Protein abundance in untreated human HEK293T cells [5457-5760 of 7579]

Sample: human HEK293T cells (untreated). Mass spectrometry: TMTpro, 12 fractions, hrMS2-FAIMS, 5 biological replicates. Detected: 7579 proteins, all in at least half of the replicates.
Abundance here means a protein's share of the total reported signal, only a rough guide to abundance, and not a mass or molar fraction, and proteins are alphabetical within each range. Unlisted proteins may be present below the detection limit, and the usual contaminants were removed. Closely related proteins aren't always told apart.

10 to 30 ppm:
gene,accession,description
ABCB5,Q2M3G0,ATP-binding cassette sub-family B member 5
ABCB8,Q9NUT2,Mitochondrial potassium channel ATP-binding subunit
ABHD17B,Q5VST6,Alpha/beta hydrolase domain-containing protein 17B
ACOT13,Q9NPJ3,Acyl-coenzyme A thioesterase 13
ACTR3B,Q9P1U1,Actin-related protein 3B
ACY1,Q03154,Aminoacylase-1
ADARB1,P78563,Double-stranded RNA-specific editase 1
ADNP2,Q6IQ32,Activity-dependent neuroprotector homeobox protein 2
ALKBH1,Q13686,Nucleic acid dioxygenase ALKBH1
AMN1,Q8IY45,Protein AMN1 homolog
AOC1,P19801,Diamine oxidase [copper-containing]
AP3M2,P53677,AP-3 complex subunit mu-2
APOBEC3C,Q9NRW3,DNA dC->dU-editing enzyme APOBEC-3C
ARB2A,Q8WUF8,Cotranscriptional regulator ARB2A
ARG2,P78540,"Arginase-2, mitochondrial"
ARHGAP26,Q9UNA1,Rho GTPase-activating protein 26
ARL14EP,Q8N8R7,ARL14 effector protein
ARL2BP,Q9Y2Y0,ADP-ribosylation factor-like protein 2-binding protein
ARMC10,Q8N2F6,Armadillo repeat-containing protein 10
ARMC9,Q7Z3E5,LisH domain-containing protein ARMC9
ARRB1,P49407,Beta-arrestin-1
ARSA,P15289,Arylsulfatase A
ASAP2,O43150,"Arf-GAP with SH3 domain, ANK repeat and PH domain-containing protein 2"
ASB6,Q9NWX5,Ankyrin repeat and SOCS box protein 6
ASH1L,Q9NR48,Histone-lysine N-methyltransferase ASH1L
ASL,P04424,Argininosuccinate lyase
ATAT1,Q5SQI0,Alpha-tubulin N-acetyltransferase 1
ATG4B,Q9Y4P1,Cysteine protease ATG4B
ATG9A,Q7Z3C6,Autophagy-related protein 9A
ATL2,Q8NHH9,Atlastin-2
ATM,Q13315,Serine-protein kinase ATM
ATP1B1,P05026,Sodium/potassium-transporting ATPase subunit beta-1
ATP5PF,P18859,"ATP synthase peripheral stalk subunit F6, mitochondrial"
ATP6V0A2,Q9Y487,V-type proton ATPase 116 kDa subunit a 2
ATPAF1,Q5TC12,ATP synthase mitochondrial F1 complex assembly factor 1
ATRN,O75882,Attractin
AVL9,Q8NBF6,Late secretory pathway protein AVL9 homolog
AZI2,Q9H6S1,5-azacytidine-induced protein 2
B3GLCT,Q6Y288,"Beta-1,3-glucosyltransferase"
BASP1,P80723,Brain acid soluble protein 1
BICC1,Q9H694,Protein bicaudal C homolog 1
BIRC5,O15392,Baculoviral IAP repeat-containing protein 5
BMPR2,Q13873,Bone morphogenetic protein receptor type-2
BNIP2,Q12982,BCL2/adenovirus E1B 19 kDa protein-interacting protein 2
BRWD1,Q9NSI6,Bromodomain and WD repeat-containing protein 1
BTBD8,Q5XKL5,BTB/POZ domain-containing protein 8
BUD31,P41223,Protein BUD31 homolog
C11orf54,Q9H0W9,Ester hydrolase C11orf54
C1GALT1,Q9NS00,Glycoprotein-N-acetylgalactosamine 3-beta-galactosyltransferase 1
CACUL1,Q86Y37,CDK2-associated and cullin domain-containing protein 1
CAMK1,Q14012,Calcium/calmodulin-dependent protein kinase type 1
CCDC102A,Q96A19,Coiled-coil domain-containing protein 102A
CCDC112,Q8NEF3,Coiled-coil domain-containing protein 112
CCDC88C,Q9P219,Protein Daple
CCNDBP1,O95273,Cyclin-D1-binding protein 1
CD47,Q08722,Leukocyte surface antigen CD47
CD59,P13987,CD59 glycoprotein
CD63,P08962,CD63 antigen
CDAN1,Q8IWY9,Codanin-1
CDIPT,O14735,CDP-diacylglycerol--inositol 3-phosphatidyltransferase
CDYL,Q9Y232,Chromodomain Y-like protein
CEBPB,P17676,CCAAT/enhancer-binding protein beta
CENPL,Q8N0S6,Centromere protein L
CEP89,Q96ST8,Centrosomal protein of 89 kDa
CHKA,P35790,Choline kinase alpha
CHP1,Q99653,Calcineurin B homologous protein 1
CHPF2,Q9P2E5,Chondroitin sulfate glucuronyltransferase
CKAP2L,Q8IYA6,Cytoskeleton-associated protein 2-like
CLK1,P49759,Dual specificity protein kinase CLK1
CNNM2,Q9H8M5,Metal transporter CNNM2
CNOT11,Q9UKZ1,CCR4-NOT transcription complex subunit 11
CNOT7,Q9UIV1,CCR4-NOT transcription complex subunit 7
COMMD7,Q86VX2,COMM domain-containing protein 7
COQ5,Q5HYK3,"2-methoxy-6-polyprenyl-1,4-benzoquinol methylase, mitochondrial"
COQ6,Q9Y2Z9,"Ubiquinone biosynthesis monooxygenase COQ6, mitochondrial"
COQ8B,Q96D53,"Atypical kinase COQ8B, mitochondrial"
COQ9,O75208,"Ubiquinone biosynthesis protein COQ9, mitochondrial"
COX15,Q7KZN9,Heme A synthase COX15
COX19,Q49B96,Cytochrome c oxidase assembly protein COX19
CPPED1,Q9BRF8,Serine/threonine-protein phosphatase CPPED1
CREG1,O75629,Protein CREG1
CRTC1,Q6UUV9,CREB-regulated transcription coactivator 1
CRTC3,Q6UUV7,CREB-regulated transcription coactivator 3
CSNK1D,P48730,Casein kinase I isoform delta
CXorf38,Q8TB03,Uncharacterized protein CXorf38
CYLD,Q9NQC7,Ubiquitin carboxyl-terminal hydrolase CYLD
DAB2IP,Q5VWQ8,Disabled homolog 2-interacting protein
DCAF15,Q66K64,DDB1- and CUL4-associated factor 15
DCAKD,Q8WVC6,Dephospho-CoA kinase domain-containing protein
DCBLD2,Q96PD2,"Discoidin, CUB and LCCL domain-containing protein 2"
DCTN5,Q9BTE1,Dynactin subunit 5
DECR1,Q16698,"2,4-dienoyl-CoA reductase [(3E)-enoyl-CoA-producing], mitochondrial"
DENND10,Q8TCE6,DENN domain-containing protein 10
DENND3,E9PF32,DENN domain-containing protein 3
DGKH,Q86XP1,Diacylglycerol kinase eta
DHCR24,Q15392,Delta(24)-sterol reductase
DHX35,Q9H5Z1,Probable ATP-dependent RNA helicase DHX35
DIS3L,Q8TF46,DIS3-like exonuclease 1
DLG3,Q92796,Disks large homolog 3
DMWD,G5E9A7,Dystrophia myotonica WD repeat-containing protein
DSTYK,Q6XUX3,Dual serine/threonine and tyrosine protein kinase
EDEM3,Q9BZQ6,ER degradation-enhancing alpha-mannosidase-like protein 3
EFCAB7,A8K855,EF-hand calcium-binding domain-containing protein 7
EI24,O14681,Etoposide-induced protein 2.4 homolog
EID2,Q8N6I1,EP300-interacting inhibitor of differentiation 2
EMB,Q6PCB8,Embigin
ERMP1,Q7Z2K6,Endoplasmic reticulum metallopeptidase 1
FAM162A,Q96A26,Protein FAM162A
FAM177A1,Q8N128,Protein FAM177A1
FAM204A,Q9H8W3,Protein FAM204A
FARP1,Q9Y4F1,"FERM, ARHGEF and pleckstrin domain-containing protein 1"
FGD4,Q96M96,"FYVE, RhoGEF and PH domain-containing protein 4"
FHIT,P49789,Bis(5'-adenosyl)-triphosphatase
FIRRM,Q9NSG2,FIGNL1-interacting regulator of recombination and mitosis
FKBP7,Q9Y680,Peptidyl-prolyl cis-trans isomerase FKBP7
FLAD1,Q8NFF5,FAD synthase
FOXJ2,Q9P0K8,Forkhead box protein J2
FOXP2,O15409,Forkhead box protein P2
FZR1,Q9UM11,Fizzy-related protein homolog
GARRE1,O15063,Granule associated Rac and RHOG effector protein 1
GCLM,P48507,Glutamate--cysteine ligase regulatory subunit
GID4,Q8IVV7,Glucose-induced degradation protein 4 homolog
GIGYF1,O75420,GRB10-interacting GYF protein 1
GNAI3,P08754,Guanine nucleotide-binding protein G(i) subunit alpha-3
GNAQ,P50148,Guanine nucleotide-binding protein G(q) subunit alpha
GNAZ,P19086,Guanine nucleotide-binding protein G(z) subunit alpha
GSTA4,O15217,Glutathione S-transferase A4
GUF1,Q8N442,"Translation factor GUF1, mitochondrial"
HERC1,Q15751,Probable E3 ubiquitin-protein ligase HERC1
HEXIM2,Q96MH2,Protein HEXIM2
HMGN2,P05204,Non-histone chromosomal protein HMG-17
HOXC10,Q9NYD6,Homeobox protein Hox-C10
HOXD11,P31277,Homeobox protein Hox-D11
HPS5,Q9UPZ3,BLOC-2 complex member HPS5
HPSE,Q9Y251,Heparanase
HROB,Q8N3J3,Homologous recombination OB-fold protein
HSP90AA4P,Q58FG1,Putative heat shock protein HSP 90-alpha A4
INPP1,P49441,Inositol polyphosphate 1-phosphatase
INTS11,Q5TA45,Integrator complex subunit 11
INTS8,Q75QN2,Integrator complex subunit 8
IQCJ-SCHIP1,B3KU38,IQCJ-SCHIP1 readthrough transcript protein
IRS2,Q9Y4H2,Insulin receptor substrate 2
JMY,Q8N9B5,Junction-mediating and -regulatory protein
KBTBD8,Q8NFY9,Kelch repeat and BTB domain-containing protein 8
KDM5A,P29375,Lysine-specific demethylase 5A
KDM6A,O15550,Lysine-specific demethylase 6A
KIAA1328,Q86T90,Protein hinderin
KLHL26,Q53HC5,Kelch-like protein 26
KLHL29,Q96CT2,Kelch-like protein 29
KLHL8,Q9P2G9,Kelch-like protein 8
KLRG2,A4D1S0,Killer cell lectin-like receptor subfamily G member 2
KRBA1,A0A0C4DH65,Protein KRBA1
LARP6,Q9BRS8,La-related protein 6
LIN28B,Q6ZN17,Protein lin-28 homolog B
LIN7A,O14910,Protein lin-7 homolog A
LIPA,P38571,Lysosomal acid lipase/cholesteryl ester hydrolase
LNPK,Q9C0E8,Endoplasmic reticulum junction formation protein lunapark
LOC122526780,A0A590UJ96,Uncharacterized protein
LRR1,Q96L50,Leucine-rich repeat protein 1
MAIP1,Q8WWC4,"m-AAA protease-interacting protein 1, mitochondrial"
MAN2C1,Q9NTJ4,Alpha-mannosidase 2C1
MCEE,Q96PE7,"Methylmalonyl-CoA epimerase, mitochondrial"
MEAK7,Q6P9B6,MTOR-associated protein MEAK7
METTL8,B3KW44,Methyltransferase-like protein
MEX3D,Q86XN8,RNA-binding protein MEX3D
MLXIP,Q9HAP2,MLX-interacting protein
MMACHC,Q9Y4U1,Cyanocobalamin reductase / alkylcobalamin dealkylase
MNS1,Q8NEH6,Meiosis-specific nuclear structural protein 1
MOB2,Q70IA6,MOB kinase activator 2
MRPL22,Q9NWU5,Large ribosomal subunit protein uL22m
MVB12A,Q96EY5,Multivesicular body subunit 12A
MXRA7,P84157,Matrix-remodeling-associated protein 7
NAA20,P61599,N-alpha-acetyltransferase 20
NABP2,Q9BQ15,SOSS complex subunit B1
NADK,O95544,NAD kinase
NCOA4,Q13772,Nuclear receptor coactivator 4
NEBL,O76041,Nebulette
NEDD4,P46934,E3 ubiquitin-protein ligase NEDD4
NME3,Q13232,Nucleoside diphosphate kinase 3
NOM1,Q5C9Z4,Nucleolar MIF4G domain-containing protein 1
NQO1,P15559,NAD(P)H dehydrogenase [quinone] 1
NSUN4,Q96CB9,5-cytosine rRNA methyltransferase NSUN4
PAAT,Q9H8K7,ATPase PAAT
PABIR1,Q96E09,PPP2R1A-PPP2R2A-interacting phosphatase regulator 1
PAFAH1B2,P68402,Platelet-activating factor acetylhydrolase IB subunit alpha2
PAG1,Q9NWQ8,Phosphoprotein associated with glycosphingolipid-enriched microdomains 1
PARS2,Q7L3T8,"Probable proline--tRNA ligase, mitochondrial"
PDK1,Q15118,"[Pyruvate dehydrogenase (acetyl-transferring)] kinase isozyme 1, mitochondrial"
PDSS1,Q5T2R2,All trans-polyprenyl-diphosphate synthase PDSS1
PHC3,Q8NDX5,Polyhomeotic-like protein 3
PHLPP1,O60346,PH domain leucine-rich repeat-containing protein phosphatase 1
PIAS4,Q8N2W9,E3 SUMO-protein ligase PIAS4
PLCL2,Q9UPR0,Inactive phospholipase C-like protein 2
PLEKHO1,Q53GL0,Pleckstrin homology domain-containing family O member 1
PMF1,Q6P1K2,Polyamine-modulated factor 1
PNPLA8,Q9NP80,Calcium-independent phospholipase A2-gamma
PPP3CC,P48454,Serine/threonine-protein phosphatase 2B catalytic subunit gamma isoform
PRDM15,P57071,PR domain zinc finger protein 15
RAB24,Q969Q5,Ras-related protein Rab-24
RABAC1,Q9UI14,Prenylated Rab acceptor protein 1
RANBP6,O60518,Ran-binding protein 6
REPIN1,Q9BWE0,DNA-binding protein REPIN1
REXO1,Q8N1G1,RNA exonuclease 1 homolog
RIC8B,Q9NVN3,Chaperone Ric-8B
RIPOR1,Q6ZS17,Rho family-interacting cell polarization regulator 1
RNASET2,O00584,Ribonuclease T2
RNF146,Q9NTX7,E3 ubiquitin-protein ligase RNF146
RNF216,Q9NWF9,E3 ubiquitin-protein ligase RNF216
RPAP1,Q9BWH6,RNA polymerase II-associated protein 1
RPGR,Q92834,X-linked retinitis pigmentosa GTPase regulator
RTN1,Q16799,Reticulon-1
SCAMP2,H3BUB6,Secretory carrier-associated membrane protein
SCAPER,Q9BY12,S phase cyclin A-associated protein in the endoplasmic reticulum
SDHC,Q99643,"Succinate dehydrogenase cytochrome b560 subunit, mitochondrial"
SEMA4B,Q9NPR2,Semaphorin-4B
SETX,Q7Z333,Probable helicase senataxin
SFMBT2,Q5VUG0,Scm-like with four MBT domains protein 2
SGPL1,O95470,Sphingosine-1-phosphate lyase 1
SH3BGRL2,Q9UJC5,SH3 domain-binding glutamic acid-rich-like protein 2
SH3BP4,Q9P0V3,SH3 domain-binding protein 4
SHKBP1,Q8TBC3,SH3KBP1-binding protein 1
SIK3,Q9Y2K2,Serine/threonine-protein kinase SIK3
SIPA1L2,Q9P2F8,Signal-induced proliferation-associated 1-like protein 2
SLC30A7,Q8NEW0,Zinc transporter 7
SMPD4,Q9NXE4,Sphingomyelin phosphodiesterase 4
SMPDL3A,Q92484,Cyclic GMP-AMP phosphodiesterase SMPDL3A
SMTN,P53814,Smoothelin
SMYD3,Q9H7B4,Histone-lysine N-methyltransferase SMYD3
SNAP91,O60641,Clathrin coat assembly protein AP180
SNAPC1,Q16533,snRNA-activating protein complex subunit 1
SOX4,Q06945,Transcription factor SOX-4
SPINDOC,Q9BUA3,Spindlin interactor and repressor of chromatin-binding protein
SPRTN,Q9H040,DNA-dependent metalloprotease SPRTN
SPRYD7,Q5W111,SPRY domain-containing protein 7
SRCIN1,Q9C0H9,SRC kinase signaling inhibitor 1
STMN3,Q9NZ72,Stathmin-3
STXBP6,Q8NFX7,Syntaxin-binding protein 6
SUFU,Q9UMX1,Suppressor of fused homolog
SYN1,P17600,Synapsin-1
SYNJ2,O15056,Synaptojanin-2
TBC1D7,Q9P0N9,TBC1 domain family member 7
TBC1D8B,Q0IIM8,TBC1 domain family member 8B
TBCC,Q15814,Tubulin-specific chaperone C
TCEA2,Q15560,Transcription elongation factor A protein 2
TCEAL1,Q15170,Transcription elongation factor A protein-like 1
TEX264,Q9Y6I9,Testis-expressed protein 264
TFE3,P19532,Transcription factor E3
THEM6,Q8WUY1,Protein THEM6
THUMPD2,Q9BTF0,U6 snRNA (guanine-N(2))-methyltransferase THUMPD2
TICRR,Q7Z2Z1,Treslin
TNKS2,Q9H2K2,Poly [ADP-ribose] polymerase tankyrase-2
TNRC6C,Q9HCJ0,Trinucleotide repeat-containing gene 6C protein
TOR1B,O14657,Torsin-1B
TOR3A,Q9H497,Torsin-3A
TP73,O15350,Tumor protein p73
TPRG1L,Q5T0D9,Tumor protein p63-regulated gene 1-like protein
TRAPPC11,Q7Z392,Trafficking protein particle complex subunit 11
TRIM41,Q8WV44,E3 ubiquitin-protein ligase TRIM41
TRIM65,Q6PJ69,E3 ubiquitin-protein ligase TRIM65
TRMT44,Q8IYL2,Probable tRNA (uracil-O(2)-)-methyltransferase
TRMT61B,Q9BVS5,"tRNA (adenine(58)-N(1))-methyltransferase, mitochondrial"
TRPC4AP,Q8TEL6,Short transient receptor potential channel 4-associated protein
TSC22D1,Q15714,TSC22 domain family protein 1
TSC22D2,O75157,TSC22 domain family protein 2
TTC9C,Q8N5M4,Tetratricopeptide repeat protein 9C
TTI2,Q6NXR4,TELO2-interacting protein 2
TTL,Q8NG68,Tubulin--tyrosine ligase
TTPAL,Q9BTX7,Alpha-tocopherol transfer protein-like
TWSG1,Q9GZX9,Twisted gastrulation protein homolog 1
TYSND1,Q2T9J0,Peroxisomal leader peptide-processing protease
TYW3,Q6IPR3,tRNA wybutosine-synthesizing protein 3 homolog
TYW5,A2RUC4,tRNA wybutosine-synthesizing protein 5
UBAC1,Q9BSL1,Ubiquitin-associated domain-containing protein 1
UBAP1,Q9NZ09,Ubiquitin-associated protein 1
UBQLN3,Q9H347,Ubiquilin-3
UBXN2B,Q14CS0,UBX domain-containing protein 2B
UHRF2,Q96PU4,E3 ubiquitin-protein ligase UHRF2
ULBP3,Q9BZM4,UL16-binding protein 3
UPP1,Q16831,Uridine phosphorylase 1
UROD,P06132,Uroporphyrinogen decarboxylase
USP32,Q8NFA0,Ubiquitin carboxyl-terminal hydrolase 32
VMA22,Q96NT0,Vacuolar ATPase assembly protein VMA22
VPS18,Q9P253,Vacuolar protein sorting-associated protein 18 homolog
WDR47,O94967,WD repeat-containing protein 47
WDR54,Q9H977,WD repeat-containing protein 54
WDR59,Q6PJI9,GATOR2 complex protein WDR59
WDR5B,Q86VZ2,WD repeat-containing protein 5B
WDR89,Q96FK6,WD repeat-containing protein 89
YAE1,Q9NRH1,Protein YAE1 homolog
YPEL5,P62699,Protein yippee-like 5
YTHDF1,Q9BYJ9,YTH domain-containing family protein 1
ZBTB1,Q9Y2K1,Zinc finger and BTB domain-containing protein 1
ZBTB11,O95625,Zinc finger and BTB domain-containing protein 11
ZBTB40,Q9NUA8,Zinc finger and BTB domain-containing protein 40
ZC3HAV1L,Q96H79,Zinc finger CCCH-type antiviral protein 1-like
ZCCHC4,Q9H5U6,rRNA N(6)-adenosine-methyltransferase ZCCHC4
ZKSCAN1,P17029,Zinc finger protein with KRAB and SCAN domains 1
ZKSCAN8,Q15776,Zinc finger protein with KRAB and SCAN domains 8
ZMIZ1,Q9ULJ6,Zinc finger MIZ domain-containing protein 1
ZMYM6,O95789,Zinc finger MYM-type protein 6
ZNF496,Q96IT1,Zinc finger protein 496
ZNF579,Q8NAF0,Zinc finger protein 579
ZNF777,Q9ULD5,Zinc finger protein 777
ZSCAN21,Q9Y5A6,Zinc finger and SCAN domain-containing protein 21